## rpl3401 Large ribosomal subunit protein eL34A, Schizosaccharomyces pombe

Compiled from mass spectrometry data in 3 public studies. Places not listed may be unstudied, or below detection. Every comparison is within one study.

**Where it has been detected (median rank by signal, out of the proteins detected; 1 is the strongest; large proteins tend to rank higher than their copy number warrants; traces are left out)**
  cultured cells	no. 430 of 2400 (2 studies, 170 to 690)

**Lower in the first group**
  phosphate-free medium for 4 h vs before starvation, in Schizosaccharomyces pombe whole-cell lysates: 1.5-fold
  phosphate-free medium for 8 h vs before starvation, in Schizosaccharomyces pombe whole-cell lysates: 2.6-fold
  phosphate-free medium for 12 h vs before starvation, in Schizosaccharomyces pombe whole-cell lysates: 3.9-fold
  phosphate-free medium for 24 h vs before starvation, in Schizosaccharomyces pombe whole-cell lysates: 5.6-fold